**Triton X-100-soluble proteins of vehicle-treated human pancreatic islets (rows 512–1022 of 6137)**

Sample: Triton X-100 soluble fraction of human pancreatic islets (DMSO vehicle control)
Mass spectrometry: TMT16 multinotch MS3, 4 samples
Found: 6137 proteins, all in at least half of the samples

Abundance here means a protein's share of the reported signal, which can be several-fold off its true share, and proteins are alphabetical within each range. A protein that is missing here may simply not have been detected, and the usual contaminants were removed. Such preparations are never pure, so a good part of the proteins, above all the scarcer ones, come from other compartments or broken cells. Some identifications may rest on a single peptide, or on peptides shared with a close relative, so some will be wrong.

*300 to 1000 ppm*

| symbol | annotated in |
| --- | --- |
| ABAT | mitochondrion |
| ABHD14B | cytoplasm and nucleus |
| ACADM | mitochondrion |
| ACOT8 | peroxisome |
| ACSL1 | mitochondrion and peroxisome |
| ACTR2 | cytoplasm and cytoskeleton |
| AHCY | cytoplasm and melanosome |
| AHNAK | nucleus |
| AK3 | mitochondrion |
| ALDH2 | mitochondrion |
| ANP32B | nucleus and cytoplasm |
| ANXA11 | cytoplasm and melanosome |
| AP1B1 | Golgi and cytoplasmic vesicle |
| AP1G1 | Golgi and cytoplasmic vesicle |
| APEX1 | nucleus and nucleolus |
| ARL3 | Golgi and cytoplasm |
| ARPC5L | cytoplasm and cytoskeleton |
| ATP1B1 | cell membrane and apical cell membrane |
| ATP6V1G1 | apical cell membrane |
| BAG6 | cytoplasm and cytosol |
| BLOC1S6 | cytoplasm and membrane |
| BOLA2 | cytoplasm and nucleus |
| BPHL | mitochondrion |
| BZW1 |  |
| CAPNS1 | cytoplasm and cell membrane |
| CAPZA1 | cytoplasm and cytoskeleton |
| CAPZA2 |  |
| CBR1 | cytoplasm |
| CHCHD3 | mitochondrion and cytoplasm |
| CKAP4 | endoplasmic reticulum and cell membrane |
| CLTA | cytoplasmic vesicle membrane and membrane |
| CNP | membrane and melanosome |
| COPA | cytoplasm and Golgi |
| COPE | cytoplasm and Golgi |
| COX17 | mitochondrion and cytoplasm |
| COX6C | mitochondrion |
| COX7C | mitochondrion |
| CPNE3 | nucleus and cytoplasm |
| CPQ | endoplasmic reticulum and Golgi |
| CYCS | mitochondrion |
| DARS1 | cytoplasm and cytosol |
| DCTN2 | cytoplasm and cytoskeleton |
| DDB1 | cytoplasm and nucleus |
| DDX1 | nucleus and cytoplasm |
| DLAT | mitochondrion |
| DSTN |  |
| DYNLL1 | cytoplasm and cytoskeleton |
| EIF1AY | cytoplasm |
| EIF3A | cytoplasm |
| EIF4B |  |
| EPRS1 | cytoplasm and cytosol |
| FARSB | cytoplasm |
| FASN | cytoplasm and melanosome |
| FAU | cytoplasm and nucleus |
| GAMT |  |
| GARS1 | cytoplasm and cell projection |
| GDA |  |
| GDAP1 | mitochondrion and cytoplasm |
| GET3 | cytoplasm and endoplasmic reticulum |
| GLS | mitochondrion and cytoplasm |
| GYG1 | cytoplasm and nucleus |
| H1-0 | nucleus and chromosome |
| HBA1 |  |
| HIBCH | mitochondrion |
| HMGA1 | nucleus and chromosome |
| HNRNPA3 | nucleus |
| HNRNPF | nucleus and nucleoplasm |
| HNRNPL | nucleus and nucleoplasm |
| IGFBP7 | secreted |
| IMMT | mitochondrion |
| IMPA1 | cytoplasm |
| IVD | mitochondrion |
| KPNB1 | cytoplasm and nucleus |
| KRT7 | cytoplasm |
| LGALS1 | secreted and extracellular space |
| LRPPRC | mitochondrion and nucleus |
| LRRC59 | microsome membrane and endoplasmic reticulum |
| MAP1B | cytoplasm and cytoskeleton |
| MAP4 | cytoplasm and cytoskeleton |
| MTCH2 | mitochondrion |
| MVP | cytoplasm and nucleus |
| MYL12B |  |
| MYO5A |  |
| NAP1L4 | nucleus and cytoplasm |
| NAV1 | cytoplasm and cytoskeleton |
| NAXE | mitochondrion and secreted |
| NIPSNAP2 | mitochondrion |
| NPEPPS | cytoplasm and cytosol |
| NUCB1 | Golgi and cytoplasm |
| NUDC | cytoplasm and cytoskeleton |
| NUDT21 | nucleus and cytoplasm |
| NUTF2 | cytoplasm and cytosol |
| OGDH | mitochondrion and nucleus |
| OLA1 | cytoplasm and nucleus |
| OSBP | cytoplasm and cytosol |
| OXSR1 | cytoplasm |
| PABPC1 | cytoplasm and stress granule |
| PAFAH1B3 | cytoplasm |
| PDCD6IP | cytoplasm and cytosol |
| PDHA1 | mitochondrion |
| PDIA2 | endoplasmic reticulum |
| PFDN2 | nucleus and cytoplasm |
| PGM2 | cytoplasm and cytosol |
| PLCXD3 | cytoplasm |
| PLP2 | membrane |
| PPP1CB | cytoplasm and nucleus |
| PPP1R1A |  |
| PPT1 | lysosome and secreted |
| PSMC1 | cytoplasm and nucleus |
| PSMC4 | cytoplasm and nucleus |
| PSMD2 |  |
| PSME2 |  |
| PTGR1 | cytoplasm |
| PTPA | cytoplasm and nucleus |
| PTPRN | membrane and cytoplasmic vesicle |
| PURA | nucleus |
| RAB5C | cell membrane and early endosome membrane |
| RARS1 | cytoplasm and cytosol |
| RBP4 | secreted |
| RDH14 |  |
| REEP5 | endoplasmic reticulum and sarcoplasmic reticulum membrane |
| RNH1 | cytoplasm and nucleus |
| RPL30 | cytoplasm |
| RPL36 | cytoplasm and cytosol |
| RPS26 | cytoplasm and cytosol |
| RPS4Y1 |  |
| RTN1 | endoplasmic reticulum and Golgi |
| RTRAF | nucleus and cytoplasm |
| SAE1 | nucleus |
| SDHA | mitochondrion |
| SDHB | mitochondrion |
| SEC13 | cytoplasmic vesicle and copii-coated vesicle membrane |
| SEC23B | cytoplasmic vesicle and copii-coated vesicle membrane |
| SEPTIN6 | cytoplasm and cytoskeleton |
| SEPTIN7 | cytoplasm and chromosome |
| SERBP1 | cytoplasm and nucleus |
| SERPINA1 | secreted and endoplasmic reticulum |
| SKP1 |  |
| SLC25A24 | mitochondrion |
| SNRPD2 | cytoplasm and cytosol |
| SPCS2 | endoplasmic reticulum |
| SPR | cytoplasm |
| SRI | cytoplasm and sarcoplasmic reticulum membrane |
| SRP9 | cytoplasm |
| SRSF3 | nucleus and cytoplasm |
| SRSF6 | nucleus |
| SSBP1 | mitochondrion |
| SSR4 | endoplasmic reticulum |
| STMN1 | cytoplasm and cytoskeleton |
| STX1A | cytoplasmic vesicle and secretory vesicle |
| SUCLG1 | mitochondrion |
| SUMO2 | nucleus and pml body |
| SUMO3 | cytoplasm and nucleus |
| SYP | cytoplasmic vesicle and secretory vesicle |
| TCEAL5 | nucleus |
| TECR | endoplasmic reticulum |
| TFG | endoplasmic reticulum |
| TMED4 | endoplasmic reticulum |
| TMT1A | lipid droplet and endoplasmic reticulum |
| TNKS1BP1 | nucleus and cytoplasm |
| TOLLIP | cytoplasm and endosome |
| TOMM70 | mitochondrion |
| TRNT1 | mitochondrion and cytoplasm |
| TUBB2B | cytoplasm and cytoskeleton |
| TXNDC17 | cytoplasm |
| TXNDC5 | endoplasmic reticulum |
| UFL1 | endoplasmic reticulum and cytoplasm |
| UGDH |  |
| UGP2 | cytoplasm |
| UQCRC2 | mitochondrion |
| UQCRFS1 | mitochondrion |
| USP5 | cytoplasm and stress granule |
| VAPA | endoplasmic reticulum and cell membrane |
| VAPB | endoplasmic reticulum |
| VPS29 | cytoplasm and membrane |
| VPS35 | cytoplasm and membrane |
| WARS1 | cytoplasm |
| WDR1 | cytoplasm and cytoskeleton |
| WFS1 | endoplasmic reticulum and cytoplasmic vesicle |
| ZZEF1 |  |

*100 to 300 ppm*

| symbol | annotated in |
| --- | --- |
| ACOT1 | cytoplasm and cytosol |
| ACOT13 | cytoplasm and cytosol |
| ACP1 | cytoplasm |
| ADH1B | cytoplasm |
| AFP | secreted |
| AHCYL1 | endoplasmic reticulum and cytoplasm |
| AIFM1 | mitochondrion and cytoplasm |
| ALCAM | cell membrane and cell projection |
| ALDH18A1 | mitochondrion |
| ALDH7A1 | cytoplasm and cytosol |
| AMPD2 |  |
| ANP32E | cytoplasm and nucleus |
| ANXA1 | nucleus and cytoplasm |
| ANXA3 |  |
| AP2A1 | cell membrane and membrane |
| APEH | cytoplasm |
| API5 | nucleus and cytoplasm |
| APRT | cytoplasm |
| ARL1 | Golgi and membrane |
| ARPC1A | cytoplasm and cytoskeleton |
| ARPC1B | cytoplasm and cytoskeleton |
| ARPC3 | cytoplasm and cytoskeleton |
| ARPC5 | cytoplasm and cytoskeleton |
| ASAH1 | lysosome and secreted |
| ATIC | cytoplasm and cytosol |
| ATL3 | endoplasmic reticulum |
| ATP2A2 | endoplasmic reticulum and sarcoplasmic reticulum membrane |
| ATP6V0A1 | cytoplasmic vesicle and clathrin-coated vesicle membrane |
| ATP6V0D1 | membrane and lysosome |
| ATP6V1C1 | cytoplasmic vesicle and secretory vesicle |
| ATP6V1D | membrane and cytoplasmic vesicle |
| BLVRB | cytoplasm |
| BPNT1 |  |
| BTF3L4 |  |
| CA8 |  |
| CACYBP | nucleus and cytoplasm |
| CADPS | synapse and cytoplasmic vesicle |
| CALD1 | cytoplasm and cytoskeleton |
| CAMK2B | cytoplasm and cytoskeleton |
| CAMK2D | cell membrane and sarcolemma |
| CAPN2 | cytoplasm and cell membrane |
| CAST |  |
| CC2D1B | nucleus |
| CD9 | cell membrane and membrane |
| CD99 | membrane |
| CDK5RAP3 | endoplasmic reticulum and cytoplasm |
| CFC1 | cell membrane and secreted |
| CHID1 | secreted and lysosome |
| CHMP1A | cytoplasm and endosome membrane |
| CHMP4B | cytoplasm and cytosol |
| CIRBP | nucleus and nucleoplasm |
| CLTB | cytoplasmic vesicle membrane and membrane |
| CNPY2 | endoplasmic reticulum |
| COASY | cytoplasm and mitochondrion |
| COMT | cytoplasm and cell membrane |
| COPS2 | cytoplasm and nucleus |
| COPS4 | cytoplasm and nucleus |
| COPZ1 | cytoplasm and Golgi |
| CORO1B | cytoplasm and cytoskeleton |
| COX7B | mitochondrion |
| CPT2 | mitochondrion |
| CTBP1 | cytoplasm and nucleus |
| CTNNB1 | cytoplasm and nucleus |
| CTNND1 | cell junction and adherens junction |
| CYB5A | endoplasmic reticulum and microsome membrane |
| CYB5R1 | membrane |
| CYC1 | mitochondrion |
| DCPS | cytoplasm and nucleus |
| DCTN1 | cytoplasm and cytoskeleton |
| DCXR | membrane |
| DDAH1 |  |
| DDX39B | nucleus and cytoplasm |
| DDX46 | nucleus and cajal body |
| DHRS7 | endoplasmic reticulum |
| DHX15 | nucleus and nucleolus |
| DHX9 | nucleus and nucleoplasm |
| DIABLO | mitochondrion and cytoplasm |
| DNAJA1 | membrane and cytoplasm |
| DNAJB11 | endoplasmic reticulum |
| DNAJC8 | nucleus |
| DNM1 | cell membrane and membrane |
| DNPH1 | cytoplasm and nucleus |
| DSP | cell junction and desmosome |
| DYNC1I2 | cytoplasm and cytoskeleton |
| DYNC1LI2 | cytoplasm and cytoskeleton |
| DYNLL2 | cytoplasm and cytoskeleton |
| ECI2 | mitochondrion and peroxisome |
| EDF1 | cytoplasm and nucleus |
| EEF1E1 | cytoplasm and cytosol |
| EIF2S1 | cytoplasm and stress granule |
| EIF3CL | cytoplasm |
| EIF3L | cytoplasm |
| EIF4A1 | cytoplasm and perinuclear region |
| EIF4G1 | cytoplasm and nucleus |
| EIF4H | cytoplasm and perinuclear region |
| ELAPOR1 | cell membrane and late endosome membrane |
| ELOB | nucleus |
| EML2 | cytoplasm and cytoskeleton |
| ENPP2 | secreted |
| EPB41L3 | cytoplasm and cytoskeleton |
| EPHX2 | cytoplasm and peroxisome |
| ERH | nucleus |
| ERLIN2 | endoplasmic reticulum |
| ERO1A | endoplasmic reticulum and Golgi |
| ETFDH | mitochondrion |
| EWSR1 | nucleus and cytoplasm |
| EXOC6 | cytoplasm and perinuclear region |
| FAHD1 | mitochondrion and cytoplasm |
| FAM120A | cytoplasm and cell membrane |
| FAM3C | secreted and cytoplasmic vesicle |
| FARSA | cytoplasm |
| FDPS | cytoplasm |
| FIS1 | mitochondrion and peroxisome |
| FKBP11 | membrane |
| FKBP4 | cytoplasm and cytosol |
| FLNA | cytoplasm and cell cortex |
| FUCA1 | lysosome |
| FUS | nucleus |
| G6PD | cytoplasm and cytosol |
| GAD2 | cytoplasm and cytosol |
| GATD3B |  |
| GATM | mitochondrion and cytoplasm |
| GFUS |  |
| GLG1 | Golgi and cytoplasm |
| GM2A | lysosome |
| GMPPA | cytoplasm |
| GNAI2 | cytoplasm and cytoskeleton |
| GNB2 | cytoplasm and perinuclear region |
| GNPDA1 | cytoplasm |
| GOLGA4 | cytoplasm and Golgi |
| GPD2 | mitochondrion |
| GRHPR |  |
| GRIPAP1 | early endosome membrane and recycling endosome membrane |
| GRPEL1 | mitochondrion |
| GSTM2 | cytoplasm |
| GSTT1 | cytoplasm |
| HACD3 | endoplasmic reticulum |
| HAGH | mitochondrion and cytoplasm |
| HDGFL3 | nucleus |
| HDLBP | cytoplasm and nucleus |
| HEBP1 | cytoplasm |
| HEXA | lysosome |
| HINT2 | mitochondrion |
| HLA-A | cell membrane and endoplasmic reticulum |
| HM13 | endoplasmic reticulum and membrane |
| HMGB2 | nucleus and chromosome |
| HNRNPAB | nucleus and cytoplasm |
| HNRNPC | nucleus |
| HNRNPH1 | nucleus and nucleoplasm |
| HNRNPH3 | nucleus |
| HNRNPM | nucleus and nucleolus |
| HNRNPR | nucleus and microsome |
| HP1BP3 | nucleus and chromosome |
| HSD17B4 | peroxisome |
| HSPH1 | cytoplasm |
| IARS1 | cytoplasm and cytosol |
| IDH3A | mitochondrion |
| IDH3B | mitochondrion |
| ILF3 | nucleus and nucleolus |
| IPO5 | cytoplasm and nucleus |
| ITGAV | cell membrane and cell junction |
| ITGB1 | cell membrane and cell projection |
| KARS1 | cytoplasm and cytosol |
| KCTD12 | presynaptic cell membrane and postsynaptic cell membrane |
| KIF5B | cytoplasm and cytoskeleton |
| KTN1 | endoplasmic reticulum |
| LAMP2 | lysosome and endosome membrane |
| LDHB | cytoplasm and mitochondrion |
| LHPP | cytoplasm and nucleus |
| LMAN2 | endoplasmic reticulum and Golgi |
| LONP1 | mitochondrion |
| LRPAP1 | rough endoplasmic reticulum lumen and endoplasmic reticulum |
| LUC7L2 | nucleus and nucleoplasm |
| M6PR | lysosome |
| MANF | secreted and endoplasmic reticulum |
| MAOA | mitochondrion |
| MAOB | mitochondrion |
| MAP2K1 | cytoplasm and cytoskeleton |
| MAPK1 | cytoplasm and cytoskeleton |
| MARS1 | cytoplasm and cytosol |
| MAT2A |  |
| MCTS1 | cytoplasm |
| ME2 | mitochondrion |
| MICOS13 | mitochondrion |
| MLEC | endoplasmic reticulum |
| MOGS | endoplasmic reticulum |
| MPP2 | cytoplasm and cytoskeleton |
| MRPL12 | mitochondrion |
| MSI2 | cytoplasm |
| MT-ATP6 | mitochondrion |
| MYH10 | cell projection and lamellipodium |
| NACA | cytoplasm and nucleus |
| NAPA | cell membrane |
| NARS1 | cytoplasm |
| NDUFA4 | mitochondrion |
| NDUFA6 | mitochondrion |
| NDUFA8 | mitochondrion |
| NDUFB10 | mitochondrion |
| NDUFB4 | mitochondrion |
| NDUFS1 | mitochondrion |
| NDUFS2 | mitochondrion |
| NDUFS6 | mitochondrion |
| NDUFS7 | mitochondrion |
| NFU1 | mitochondrion and cytoplasm |
| NME1 | cytoplasm and nucleus |
| NME3 | mitochondrion and cytoplasm |
| NMES1 | nucleus |
| NNT | mitochondrion |
| NPY | secreted and cytoplasmic vesicle |
| OAT | mitochondrion |
| OPA1 | mitochondrion |
| OXCT1 | mitochondrion |
| PAFAH1B1 | cytoplasm and cytoskeleton |
| PAFAH1B2 | cytoplasm |
| PAICS |  |
| PARP1 | chromosome and nucleus |
| PCBP3 | cytoplasm |
| PCK2 | mitochondrion |
| PCNP | nucleus |
| PCYOX1 | lysosome |
| PDAP1 |  |
| PDHB | mitochondrion |
| PDLIM1 | cytoplasm and cytoskeleton |
| PDLIM5 | postsynaptic density and presynapse |
| PDXK | cytoplasm and cytosol |
| PFDN1 |  |
| PFKP | cytoplasm |
| PGLS | cytoplasm |
| PGRMC1 | microsome membrane and smooth endoplasmic reticulum membrane |
| PGRMC2 | membrane and nucleus |
| PLEC | cytoplasm and cytoskeleton |
| POLDIP2 | mitochondrion and nucleus |
| PPP1R7 | nucleus |
| PPP2CA | cytoplasm and nucleus |
| PPP5C | nucleus and cytoplasm |
| PRAF2 | endosome membrane |
| PRKACB | cytoplasm and cell membrane |
| PRKAR2A | cytoplasm and cell membrane |
| PRKDC | nucleus and nucleolus |
| PRPSAP2 |  |
| PSMA1 | cytoplasm and nucleus |
| PSMB7 | cytoplasm and nucleus |
| PSMC2 | cytoplasm |
| PSMC3 | cytoplasm and nucleus |
| PSMC5 | cytoplasm and nucleus |
| PSMC6 | cytoplasm and nucleus |
| PSMD11 | nucleus and cytoplasm |
| PSMD13 |  |
| PSMD3 |  |
| PSMD4 |  |
| PSMD7 |  |
| PSMD8 |  |
| PYGB |  |
| QARS1 | cytoplasm and cytosol |
| RAB11FIP1 | recycling endosome and cytoplasmic vesicle |
| RAB18 | endoplasmic reticulum and Golgi |
| RAB21 | endoplasmic reticulum and Golgi |
| RAB27A | membrane and melanosome |
| RAB3C | cell membrane |
| RAB6A | Golgi and cytoplasmic vesicle |
| RBBP4 | nucleus and chromosome |
| RBM33 | nucleus and cytoplasm |
| REG1A | secreted |
| RGS16 | membrane |
| RO60 | cytoplasm |
| RPL36A | cytoplasm |
| RPL38 | cytoplasm |
| RPS17 | cytoplasm and nucleus |
| RPS6KA3 | nucleus and cytoplasm |
| RTN3 | endoplasmic reticulum and Golgi |
| S100A10 |  |
| SACM1L | endoplasmic reticulum and Golgi |
| SAR1A | endoplasmic reticulum and Golgi |
| SBDS | cytoplasm and nucleus |
| SCAMP1 | Golgi and recycling endosome membrane |
| SCFD1 | cytoplasm and endoplasmic reticulum |
| SEC24C | cytoplasmic vesicle and copii-coated vesicle membrane |
| SEC61A1 | endoplasmic reticulum |
| SEC61B | endoplasmic reticulum |
| SEPTIN11 | cytoplasm and cytoskeleton |
| SFXN1 | mitochondrion |
| SH3GL2 | cytoplasm and membrane |
| SHMT2 | mitochondrion and cytoplasm |
| SLC25A12 | mitochondrion |
| SLC39A7 | endoplasmic reticulum and Golgi |
| SMAP |  |
| SNRPA | nucleus |
| SNRPB | cytoplasm and cytosol |
| SNRPD1 | cytoplasm and cytosol |
| SNX3 | early endosome and cytoplasmic vesicle |
| SOD2 | mitochondrion |
| SQOR | mitochondrion |
| SRSF1 | cytoplasm and nucleus |
| STT3A | endoplasmic reticulum |
| STX3 | apical cell membrane and nucleus |
| SUCLG2 | mitochondrion |
| SYAP1 | cytoplasm and perinuclear region |
| TAGLN3 |  |
| TARDBP | nucleus and cytoplasm |
| TARS1 | cytoplasm |
| TBCB | cytoplasm and cytoskeleton |
| TIMP2 | secreted |
| TKFC |  |
| TM9SF2 | endosome membrane and Golgi |
| TM9SF4 | membrane and Golgi |
| TMED7 | endoplasmic reticulum and Golgi |
| TMEM205 | membrane |
| TMEM33 | endoplasmic reticulum and melanosome |
| TMX1 | endoplasmic reticulum and mitochondrion |
| TPD52L2 |  |
| TPPP3 | cytoplasm and cytoskeleton |
| TPSB2 | secreted |
| TRAP1 | mitochondrion |
| TRIM28 | nucleus |
| TRIM9 | cytoplasm and cell projection |
| TXNDC12 | endoplasmic reticulum |
| TXNL1 | cytoplasm and nucleus |
| TXNRD1 | cytoplasm and nucleus |
| UBA2 | cytoplasm and nucleus |
| UBE2D3 | cell membrane and endosome membrane |
| UBE2I | nucleus and cytoplasm |
| UBE2M |  |
| UQCRH | mitochondrion |
| UQCRQ | mitochondrion |
| USP14 | cytoplasm and cell membrane |
| VARS1 |  |
| VCAN | secreted and extracellular space |
| VCL | cell membrane and cell junction |
| VPS13C | mitochondrion and lipid droplet |
| VWA5A |  |
| ZFYVE1 | Golgi and endoplasmic reticulum |